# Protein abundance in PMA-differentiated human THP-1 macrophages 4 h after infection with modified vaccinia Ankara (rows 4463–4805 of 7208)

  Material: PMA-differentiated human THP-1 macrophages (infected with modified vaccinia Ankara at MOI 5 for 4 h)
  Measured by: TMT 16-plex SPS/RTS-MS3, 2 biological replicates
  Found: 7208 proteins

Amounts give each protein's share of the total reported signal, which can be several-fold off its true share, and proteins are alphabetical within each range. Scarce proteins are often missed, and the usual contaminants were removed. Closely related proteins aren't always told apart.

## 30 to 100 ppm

| symbol | protein | organism |
| --- | --- | --- |
| ABITRAM | Protein Abitram | Homo sapiens |
| ABL1 | Tyrosine-protein kinase ABL1 | Homo sapiens |
| ACOT13 | Acyl-coenzyme A thioesterase 13 | Homo sapiens |
| ACOT8 | Acyl-coenzyme A thioesterase 8 | Homo sapiens |
| ACSS2 | Acetyl-coenzyme A synthetase, cytoplasmic | Homo sapiens |
| ACYP2 | Acylphosphatase-2 | Homo sapiens |
| ADD2 | Beta-adducin | Homo sapiens |
| AFAP1 | Actin filament-associated protein 1 | Homo sapiens |
| AGAP3 | Arf-GAP with GTPase, ANK repeat and PH domain-containing protein 3 | Homo sapiens |
| AIDA | Axin interactor, dorsalization-associated protein | Homo sapiens |
| AKAP11 | A-kinase anchor protein 11 | Homo sapiens |
| AMD1 | S-adenosylmethionine decarboxylase proenzyme | Homo sapiens |
| ANK2 | Ankyrin-2 | Homo sapiens |
| AP1S2 | AP-1 complex subunit sigma-2 | Homo sapiens |
| ARAF | Serine/threonine-protein kinase A-Raf | Homo sapiens |
| ARHGAP32 | Rho GTPase-activating protein 32 | Homo sapiens |
| ATG101 | Autophagy-related protein 101 | Homo sapiens |
| ATOX1 | Copper transport protein ATOX1 | Homo sapiens |
| ATP1B1 | Sodium/potassium-transporting ATPase subunit beta-1 | Homo sapiens |
| ATP5ME | ATP synthase F(0) complex subunit e, mitochondrial | Homo sapiens |
| ATP5MJ | ATP synthase F(0) complex subunit j, mitochondrial | Homo sapiens |
| ATP6V0A2 | V-type proton ATPase 116 kDa subunit a 2 | Homo sapiens |
| ATP6V1F | V-type proton ATPase subunit F | Homo sapiens |
| AZU1 | Azurocidin | Homo sapiens |
| BACC1 | BPTF-associated chromatin complex component 1 | Homo sapiens |
| BCKDHB | 2-oxoisovalerate dehydrogenase subunit beta, mitochondrial | Homo sapiens |
| BCL10 | B-cell lymphoma/leukemia 10 | Homo sapiens |
| BCL2L1 | Bcl-2-like protein 1 | Homo sapiens |
| BCL7A | B-cell CLL/lymphoma 7 protein family member A | Homo sapiens |
| BCOR | BCL-6 corepressor | Homo sapiens |
| BECN1 | Beclin-1 | Homo sapiens |
| BLOC1S6 | Biogenesis of lysosome-related organelles complex 1 subunit 6 | Homo sapiens |
| BLTP3A | Bridge-like lipid transfer protein family member 3A | Homo sapiens |
| BRD1 | Bromodomain-containing protein 1 | Homo sapiens |
| BRD8 | Bromodomain-containing protein 8 | Homo sapiens |
| BRD9 | Bromodomain-containing protein 9 | Homo sapiens |
| BRK1 | Protein BRICK1 | Homo sapiens |
| BTG3 | Protein BTG3 | Homo sapiens |
| C14orf119 | Uncharacterized protein C14orf119 | Homo sapiens |
| C19orf25 | UPF0449 protein C19orf25 | Homo sapiens |
| C1GALT1 | Glycoprotein-N-acetylgalactosamine 3-beta-galactosyltransferase 1 | Homo sapiens |
| C2CD2L | Phospholipid transfer protein C2CD2L | Homo sapiens |
| CA13 | Carbonic anhydrase 13 | Homo sapiens |
| CACNA2D1 | Voltage-dependent calcium channel subunit alpha-2/delta-1 | Homo sapiens |
| CAND2 | Cullin-associated NEDD8-dissociated protein 2 | Homo sapiens |
| CARD8 | Caspase recruitment domain-containing protein 8 | Homo sapiens |
| CCDC18 | Coiled-coil domain-containing protein 18 | Homo sapiens |
| CCDC88C | Protein Daple | Homo sapiens |
| CCN2 | CCN family member 2 | Homo sapiens |
| CDC42BPA | Serine/threonine-protein kinase MRCK alpha | Homo sapiens |
| CDK2 | Cyclin-dependent kinase 2 | Homo sapiens |
| CDKN2C | Cyclin-dependent kinase 4 inhibitor C | Homo sapiens |
| CENPV | Centromere protein V | Homo sapiens |
| CEP85 | Centrosomal protein of 85 kDa | Homo sapiens |
| CFL2 | Cofilin-2 | Homo sapiens |
| CHKB | Choline/ethanolamine kinase | Homo sapiens |
| CHURC1 | Protein Churchill | Homo sapiens |
| CIAO2B | Cytosolic iron-sulfur assembly component 2B | Homo sapiens |
| CIZ1 | Cip1-interacting zinc finger protein | Homo sapiens |
| CLEC11A | C-type lectin domain family 11 member A | Homo sapiens |
| CNOT6 | CCR4-NOT transcription complex subunit 6 | Homo sapiens |
| COASY | Bifunctional coenzyme A synthase | Homo sapiens |
| COG6 | Conserved oligomeric Golgi complex subunit 6 | Homo sapiens |
| COL18A1 | Collagen alpha-1(XVIII) chain | Homo sapiens |
| COPS8 | COP9 signalosome complex subunit 8 | Homo sapiens |
| COQ7 | NADPH-dependent 3-demethoxyubiquinone 3-hydroxylase, mitochondrial | Homo sapiens |
| COX17 | Cytochrome c oxidase copper chaperone | Homo sapiens |
| COX6B1 | Cytochrome c oxidase subunit 6B1 | Homo sapiens |
| CPD | Carboxypeptidase D | Homo sapiens |
| CPEB2 | Cytoplasmic polyadenylation element-binding protein 2 | Homo sapiens |
| CRLF3 | Cytokine receptor-like factor 3 | Homo sapiens |
| CRYBG1 | Beta/gamma crystallin domain-containing protein 1 | Homo sapiens |
| CTSZ | Cathepsin Z | Homo sapiens |
| CUL9 | Cullin-9 | Homo sapiens |
| CYB5B | Cytochrome b5 type B | Homo sapiens |
| CYB5R2 | NADH-cytochrome b5 reductase 2 | Homo sapiens |
| CYTH1 | Cytohesin-1 | Homo sapiens |
| DCAF6 | DDB1- and CUL4-associated factor 6 | Homo sapiens |
| DENND10 | DENN domain-containing protein 10 | Homo sapiens |
| DHFR | Dihydrofolate reductase | Homo sapiens |
| DHX40 | Probable ATP-dependent RNA helicase DHX40 | Homo sapiens |
| DIABLO | Diablo IAP-binding mitochondrial protein | Homo sapiens |
| DLG1 | Disks large homolog 1 | Homo sapiens |
| DNAJB4 | DnaJ homolog subfamily B member 4 | Homo sapiens |
| DNAJB5 | DnaJ homolog subfamily B member 5 | Homo sapiens |
| DPF2 | Zinc finger protein ubi-d4 | Homo sapiens |
| DPH2 | 2-(3-amino-3-carboxypropyl)histidine synthase subunit 2 | Homo sapiens |
| DPP8 | Dipeptidyl peptidase 8 | Homo sapiens |
| DRAP1 | Dr1-associated corepressor | Homo sapiens |
| EIF4E2 | Eukaryotic translation initiation factor 4E type 2 | Homo sapiens |
| EIF4H | Eukaryotic translation initiation factor 4H | Homo sapiens |
| ELP3 | Elongator complex protein 3 | Homo sapiens |
| ELP5 | Elongator complex protein 5 | Homo sapiens |
| ELP6 | Elongator complex protein 6 | Homo sapiens |
| ERCC2 | General transcription and DNA repair factor IIH helicase subunit XPD | Homo sapiens |
| ERCC5 | DNA excision repair protein ERCC-5 | Homo sapiens |
| ERGIC2 | Endoplasmic reticulum-Golgi intermediate compartment protein 2 | Homo sapiens |
| ERO1B | ERO1-like protein beta | Homo sapiens |
| ETV6 | Transcription factor ETV6 | Homo sapiens |
| EVI5 | Ecotropic viral integration site 5 protein homolog | Homo sapiens |
| FAM76B | Protein FAM76B | Homo sapiens |
| FBXL12 | F-box/LRR-repeat protein 12 | Homo sapiens |
| FBXO7 | F-box only protein 7 | Homo sapiens |
| FCHO1 | F-BAR domain only protein 1 | Homo sapiens |
| FCHSD1 | F-BAR and double SH3 domains protein 1 | Homo sapiens |
| FDX1 | Adrenodoxin, mitochondrial | Homo sapiens |
| FECH | Ferrochelatase, mitochondrial | Homo sapiens |
| FERRY3 | Ferry endosomal RAB5 effector complex subunit 3 | Homo sapiens |
| FLNC | Filamin-C | Homo sapiens |
| FMNL3 | Formin-like protein 3 | Homo sapiens |
| FN3K | Fructosamine-3-kinase | Homo sapiens |
| FYN | Tyrosine-protein kinase Fyn | Homo sapiens |
| GALT | Galactose-1-phosphate uridylyltransferase | Homo sapiens |
| GAS2L3 | GAS2-like protein 3 | Homo sapiens |
| GAS7 | Growth arrest-specific protein 7 | Homo sapiens |
| GEMIN4 | Gem-associated protein 4 | Homo sapiens |
| GLCE | D-glucuronyl C5-epimerase | Homo sapiens |
| GPR89A | Golgi pH regulator A | Homo sapiens |
| GPRIN1 | G protein-regulated inducer of neurite outgrowth 1 | Homo sapiens |
| GRAMD4 | GRAM domain-containing protein 4 | Homo sapiens |
| GTPBP2 | GTP-binding protein 2 | Homo sapiens |
| GTSF1 | Gametocyte-specific factor 1 | Homo sapiens |
| H2AC6 | Histone H2A type 1-C | Homo sapiens |
| HAUS7 | HAUS augmin-like complex subunit 7 | Homo sapiens |
| HAUS8 | HAUS augmin-like complex subunit 8 | Homo sapiens |
| HDAC3 | Histone deacetylase 3 | Homo sapiens |
| HDAC4 | Histone deacetylase 4 | Homo sapiens |
| HEATR6 | HEAT repeat-containing protein 6 | Homo sapiens |
| HERC6 | Probable E3 ubiquitin-protein ligase HERC6 | Homo sapiens |
| HEXIM1 | Protein HEXIM1 | Homo sapiens |
| HIRA | Protein HIRA | Homo sapiens |
| HMGA2 | High mobility group protein HMGI-C | Homo sapiens |
| HMGN3 | High mobility group nucleosome-binding domain-containing protein 3 | Homo sapiens |
| HPF1 | Histone PARylation factor 1 | Homo sapiens |
| HSCB | Iron-sulfur cluster co-chaperone protein HscB | Homo sapiens |
| HSD17B8 | (3R)-3-hydroxyacyl-CoA dehydrogenase | Homo sapiens |
| IDH3G | Isocitrate dehydrogenase [NAD] subunit gamma, mitochondrial | Homo sapiens |
| IFI30 | Gamma-interferon-inducible lysosomal thiol reductase | Homo sapiens |
| IFT81 | Intraflagellar transport protein 81 homolog | Homo sapiens |
| IMPA2 | Inositol monophosphatase 2 | Homo sapiens |
| INTS14 | Integrator complex subunit 14 | Homo sapiens |
| INTS2 | Integrator complex subunit 2 | Homo sapiens |
| IRF9 | Interferon regulatory factor 9 | Homo sapiens |
| KDM2B | Lysine-specific demethylase 2B | Homo sapiens |
| KDM4B | Lysine-specific demethylase 4B | Homo sapiens |
| KEAP1 | Kelch-like ECH-associated protein 1 | Homo sapiens |
| KIAA2013 | Uncharacterized protein KIAA2013 | Homo sapiens |
| KLC4 | Kinesin light chain 4 | Homo sapiens |
| KMT2A | Histone-lysine N-methyltransferase 2A | Homo sapiens |
| LACC1 | Purine nucleoside phosphorylase LACC1 | Homo sapiens |
| LCMT1 | Leucine carboxyl methyltransferase 1 | Homo sapiens |
| LEO1 | RNA polymerase-associated protein LEO1 | Homo sapiens |
| LIPT1 | Lipoyl amidotransferase LIPT1, mitochondrial | Homo sapiens |
| LMAN2L | VIP36-like protein | Homo sapiens |
| LRP12 | Low-density lipoprotein receptor-related protein 12 | Homo sapiens |
| LRRC57 | Leucine-rich repeat-containing protein 57 | Homo sapiens |
| LYRM4 | LYR motif-containing protein 4 | Homo sapiens |
| MAFF | Transcription factor MafF | Homo sapiens |
| MAML2 | Mastermind-like protein 2 | Homo sapiens |
| MAP4K1 | Mitogen-activated protein kinase kinase kinase kinase 1 | Homo sapiens |
| MBD3 | Methyl-CpG-binding domain protein 3 | Homo sapiens |
| MBNL1 | Muscleblind-like protein 1 | Homo sapiens |
| MED17 | Mediator of RNA polymerase II transcription subunit 17 | Homo sapiens |
| MED29 | Mediator of RNA polymerase II transcription subunit 29 | Homo sapiens |
| METTL25 | Probable methyltransferase-like protein 25 | Homo sapiens |
| MGLL | Monoglyceride lipase | Homo sapiens |
| MIER1 | Mesoderm induction early response protein 1 | Homo sapiens |
| MINK1 | Misshapen-like kinase 1 | Homo sapiens |
| MOB4 | MOB-like protein phocein | Homo sapiens |
| MOCS3 | Adenylyltransferase and sulfurtransferase MOCS3 | Homo sapiens |
| MRC2 | C-type mannose receptor 2 | Homo sapiens |
| MRPL22 | Large ribosomal subunit protein uL22m | Homo sapiens |
| MRPL27 | Large ribosomal subunit protein bL27m | Homo sapiens |
| MRPL48 | Large ribosomal subunit protein mL48 | Homo sapiens |
| MRPS16 | Small ribosomal subunit protein bS16m | Homo sapiens |
| MRPS2 | Small ribosomal subunit protein uS2m | Homo sapiens |
| MRPS26 | Small ribosomal subunit protein mS26 | Homo sapiens |
| MTARC1 | Mitochondrial amidoxime-reducing component 1 | Homo sapiens |
| MTMR10 | Myotubularin-related protein 10 | Homo sapiens |
| MTRR | Methionine synthase reductase | Homo sapiens |
| MUL1 | Mitochondrial ubiquitin ligase activator of NFKB 1 | Homo sapiens |
| MVA045 | Protein F15 | Vaccinia virus |
| MVA058 | Putative 14.9k protein | Vaccinia virus |
| MVA106 | 25k mutT-like protein | Vaccinia virus |
| MVA128 | 23k IMV membrane protein | Vaccinia virus |
| N4BP2 | NEDD4-binding protein 2 | Homo sapiens |
| NANP | N-acylneuraminate-9-phosphatase | Homo sapiens |
| NCAM1 | Neural cell adhesion molecule 1 | Homo sapiens |
| NDUFA8 | NADH dehydrogenase [ubiquinone] 1 alpha subcomplex subunit 8 | Homo sapiens |
| NFU1 | NFU1 iron-sulfur cluster scaffold homolog, mitochondrial | Homo sapiens |
| NHSL3 | NHS-like protein 3 | Homo sapiens |
| NKIRAS2 | NF-kappa-B inhibitor-interacting Ras-like protein 2 | Homo sapiens |
| NMT2 | Glycylpeptide N-tetradecanoyltransferase 2 | Homo sapiens |
| NOA1 | Nitric oxide-associated protein 1 | Homo sapiens |
| NPTN | Neuroplastin | Homo sapiens |
| NRAS | GTPase NRas | Homo sapiens |
| NTAN1 | Protein N-terminal asparagine amidohydrolase | Homo sapiens |
| OAS1 | 2'-5'-oligoadenylate synthase 1 | Homo sapiens |
| OPG084 | RNA helicase NPH-II | Vaccinia virus |
| OPG115 | Core protein OPG115 | Vaccinia virus |
| OSBPL10 | Oxysterol-binding protein-related protein 10 | Homo sapiens |
| P4HA2 | Prolyl 4-hydroxylase subunit alpha-2 | Homo sapiens |
| PALM2AKAP2 | PALM2-AKAP2 fusion protein | Homo sapiens |
| PASK | PAS domain-containing serine/threonine-protein kinase | Homo sapiens |
| PCYT1B | Choline-phosphate cytidylyltransferase B | Homo sapiens |
| PEDS1 | Plasmanylethanolamine desaturase 1 | Homo sapiens |
| PEX13 | Peroxisomal membrane protein PEX13 | Homo sapiens |
| PFKFB1 | 6-phosphofructo-2-kinase/fructose-2,6-bisphosphatase 1 | Homo sapiens |
| PHF14 | PHD finger protein 14 | Homo sapiens |
| PHF2 | Lysine-specific demethylase PHF2 | Homo sapiens |
| PHRF1 | PHD and RING finger domain-containing protein 1 | Homo sapiens |
| PIAS1 | E3 SUMO-protein ligase PIAS1 | Homo sapiens |
| PITPNM1 | Membrane-associated phosphatidylinositol transfer protein 1 | Homo sapiens |
| POGK | Pogo transposable element with KRAB domain | Homo sapiens |
| POLDIP2 | Polymerase delta-interacting protein 2 | Homo sapiens |
| POLE3 | DNA polymerase epsilon subunit 3 | Homo sapiens |
| POLR3D | DNA-directed RNA polymerase III subunit RPC4 | Homo sapiens |
| POLR3F | DNA-directed RNA polymerase III subunit RPC6 | Homo sapiens |
| PPIP5K1 | Inositol hexakisphosphate and diphosphoinositol-pentakisphosphate kinase 1 | Homo sapiens |
| PPP4C | Serine/threonine-protein phosphatase 4 catalytic subunit | Homo sapiens |
| PRDM2 | PR domain zinc finger protein 2 | Homo sapiens |
| PRKCA | Protein kinase C alpha type | Homo sapiens |
| PRKCI | Protein kinase C iota type | Homo sapiens |
| PRPF18 | Pre-mRNA-splicing factor 18 | Homo sapiens |
| PRR14L | Protein PRR14L | Homo sapiens |
| PRUNE1 | Exopolyphosphatase PRUNE1 | Homo sapiens |
| PTCD2 | Pentatricopeptide repeat-containing protein 2, mitochondrial | Homo sapiens |
| PUDP | Pseudouridine-5'-phosphatase | Homo sapiens |
| QTRT1 | Queuine tRNA-ribosyltransferase catalytic subunit 1 | Homo sapiens |
| RAB2A | Ras-related protein Rab-2A | Homo sapiens |
| RAB5IF | GEL complex subunit OPTI | Homo sapiens |
| RALGAPA2 | Ral GTPase-activating protein subunit alpha-2 | Homo sapiens |
| RAP1GAP2 | Rap1 GTPase-activating protein 2 | Homo sapiens |
| RBMS3 | RNA-binding motif, single-stranded-interacting protein 3 | Homo sapiens |
| RCSD1 | CapZ-interacting protein | Homo sapiens |
| REEP3 | Receptor expression-enhancing protein 3 | Homo sapiens |
| RFC5 | Replication factor C subunit 5 | Homo sapiens |
| RFK | Riboflavin kinase | Homo sapiens |
| RGS19 | Regulator of G-protein signaling 19 | Homo sapiens |
| RHOC | Rho-related GTP-binding protein RhoC | Homo sapiens |
| RHOJ | Rho-related GTP-binding protein RhoJ | Homo sapiens |
| RPAP1 | RNA polymerase II-associated protein 1 | Homo sapiens |
| RPS6KB1 | Ribosomal protein S6 kinase beta-1 | Homo sapiens |
| RRAD | GTP-binding protein RAD | Homo sapiens |
| RRAGC | Ras-related GTP-binding protein C | Homo sapiens |
| RREB1 | Ras-responsive element-binding protein 1 | Homo sapiens |
| RRP9 | U3 small nucleolar RNA-interacting protein 2 | Homo sapiens |
| RUBCN | Run domain Beclin-1-interacting and cysteine-rich domain-containing protein | Homo sapiens |
| RUFY3 | Protein RUFY3 | Homo sapiens |
| SCO2 | Protein SCO2 homolog, mitochondrial | Homo sapiens |
| SCYL3 | Protein-associating with the carboxyl-terminal domain of ezrin | Homo sapiens |
| SDE2 | Splicing regulator SDE2 | Homo sapiens |
| SEC22A | Vesicle-trafficking protein SEC22a | Homo sapiens |
| SECISBP2 | Selenocysteine insertion sequence-binding protein 2 | Homo sapiens |
| SELENON | Selenoprotein N | Homo sapiens |
| SETD1A | Histone-lysine N-methyltransferase SETD1A | Homo sapiens |
| SF3B4 | Splicing factor 3B subunit 4 | Homo sapiens |
| SIK3 | Serine/threonine-protein kinase SIK3 | Homo sapiens |
| SIRPA | Tyrosine-protein phosphatase non-receptor type substrate 1 | Homo sapiens |
| SLAMF7 | SLAM family member 7 | Homo sapiens |
| SLC25A52 | Mitochondrial nicotinamide adenine dinucleotide transporter SLC25A52 | Homo sapiens |
| SLC44A1 | Choline transporter-like protein 1 | Homo sapiens |
| SMAP | Small acidic protein | Homo sapiens |
| SMARCB1 | SWI/SNF-related matrix-associated actin-dependent regulator of chromatin subfamily B member 1 | Homo sapiens |
| SNIP1 | Smad nuclear-interacting protein 1 | Homo sapiens |
| SNRPD1 | Small nuclear ribonucleoprotein Sm D1 | Homo sapiens |
| SNRPE | Small nuclear ribonucleoprotein E | Homo sapiens |
| SNTB2 | Beta-2-syntrophin | Homo sapiens |
| SNX29 | Sorting nexin-29 | Homo sapiens |
| SNX30 | Sorting nexin-30 | Homo sapiens |
| SPATA2 | Spermatogenesis-associated protein 2 | Homo sapiens |
| SPRY4 | Protein sprouty homolog 4 | Homo sapiens |
| SPRYD4 | SPRY domain-containing protein 4 | Homo sapiens |
| SRA1 | Steroid receptor RNA activator 1 | Homo sapiens |
| SRPK2 | SRSF protein kinase 2 | Homo sapiens |
| SSH3 | Protein phosphatase Slingshot homolog 3 | Homo sapiens |
| STEAP1 | STEAP1 protein | Homo sapiens |
| STK25 | Serine/threonine-protein kinase 25 | Homo sapiens |
| STX7 | Syntaxin-7 | Homo sapiens |
| STXBP1 | Syntaxin-binding protein 1 | Homo sapiens |
| SULT1A3 | Sulfotransferase 1A3 | Homo sapiens |
| SUN1 | SUN domain-containing protein 1 | Homo sapiens |
| SUPT4H1 | Transcription elongation factor SPT4 | Homo sapiens |
| SURF1 | Surfeit locus protein 1 | Homo sapiens |
| SURF2 | Surfeit locus protein 2 | Homo sapiens |
| SYNE1 | Nesprin-1 | Homo sapiens |
| TAF10 | Transcription initiation factor TFIID subunit 10 | Homo sapiens |
| TAF9 | Transcription initiation factor TFIID subunit 9 | Homo sapiens |
| TANK | TRAF family member-associated NF-kappa-B activator | Homo sapiens |
| TAPT1 | Transmembrane anterior posterior transformation protein 1 homolog | Homo sapiens |
| TBC1D2B | TBC1 domain family member 2B | Homo sapiens |
| TBC1D9 | TBC1 domain family member 9 | Homo sapiens |
| TGS1 | Trimethylguanosine synthase | Homo sapiens |
| THG1L | Probable tRNA(His) guanylyltransferase | Homo sapiens |
| TICAM2 | TIR domain-containing adapter molecule 2 | Homo sapiens |
| TIGAR | Fructose-2,6-bisphosphatase TIGAR | Homo sapiens |
| TIMP2 | Metalloproteinase inhibitor 2 | Homo sapiens |
| TLE4 | Transducin-like enhancer protein 4 | Homo sapiens |
| TM7SF3 | Transmembrane 7 superfamily member 3 | Homo sapiens |
| TMA7 | Translation machinery-associated protein 7 | Homo sapiens |
| TMEM106A | Transmembrane protein 106A | Homo sapiens |
| TMEM11 | Transmembrane protein 11, mitochondrial | Homo sapiens |
| TMEM120A | Transmembrane protein 120A | Homo sapiens |
| TMEM131 | Transmembrane protein 131 | Homo sapiens |
| TMEM192 | Transmembrane protein 192 | Homo sapiens |
| TMSB10 | Thymosin beta-10 | Homo sapiens |
| TMT1A | Thiol S-methyltransferase TMT1A | Homo sapiens |
| TNFRSF10A | Tumor necrosis factor receptor superfamily member 10A | Homo sapiens |
| TP53BP2 | Apoptosis-stimulating of p53 protein 2 | Homo sapiens |
| TRAF3 | TNF receptor-associated factor 3 | Homo sapiens |
| TRAPPC6A | Trafficking protein particle complex subunit 6A | Homo sapiens |
| TRERF1 | Transcriptional-regulating factor 1 | Homo sapiens |
| TRIM38 | E3 ubiquitin-protein ligase TRIM38 | Homo sapiens |
| TRIO | Triple functional domain protein | Homo sapiens |
| TRIR | Telomerase RNA component interacting RNase | Homo sapiens |
| TRMT6 | tRNA (adenine(58)-N(1))-methyltransferase non-catalytic subunit TRM6 | Homo sapiens |
| TRUB2 | Pseudouridylate synthase TRUB2, mitochondrial | Homo sapiens |
| TSC22D1 | TSC22 domain family protein 1 | Homo sapiens |
| TSEN34 | tRNA-splicing endonuclease subunit Sen34 | Homo sapiens |
| TSN | Translin | Homo sapiens |
| TSSC4 | U5 small nuclear ribonucleoprotein TSSC4 | Homo sapiens |
| TTC39B | Tetratricopeptide repeat protein 39B | Homo sapiens |
| TTF1 | Transcription termination factor 1 | Homo sapiens |
| UBL4A | Ubiquitin-like protein 4A | Homo sapiens |
| UBQLN4 | Ubiquilin-4 | Homo sapiens |
| UBXN6 | UBX domain-containing protein 6 | Homo sapiens |
| UNK | RING finger protein unkempt homolog | Homo sapiens |
| UQCRH | Cytochrome b-c1 complex subunit 6, mitochondrial | Homo sapiens |
| URB2 | Unhealthy ribosome biogenesis protein 2 homolog | Homo sapiens |
| USP13 | Ubiquitin carboxyl-terminal hydrolase 13 | Homo sapiens |
| USP33 | Ubiquitin carboxyl-terminal hydrolase 33 | Homo sapiens |
| UTP23 | rRNA-processing protein UTP23 homolog | Homo sapiens |
| UTP3 | Something about silencing protein 10 | Homo sapiens |
| UXT | Protein UXT | Homo sapiens |
| WIPI2 | WD repeat domain phosphoinositide-interacting protein 2 | Homo sapiens |
| XPC | DNA repair protein complementing XP-C cells | Homo sapiens |
| XYLB | Xylulose kinase | Homo sapiens |
| ZC3HAV1L | Zinc finger CCCH-type antiviral protein 1-like | Homo sapiens |
| ZDHHC13 | Palmitoyltransferase ZDHHC13 | Homo sapiens |
| ZFP36L1 | mRNA decay activator protein ZFP36L1 | Homo sapiens |
| ZFPL1 | Zinc finger protein-like 1 | Homo sapiens |
| ZFX | Zinc finger X-chromosomal protein | Homo sapiens |
| ZMAT2 | Zinc finger matrin-type protein 2 | Homo sapiens |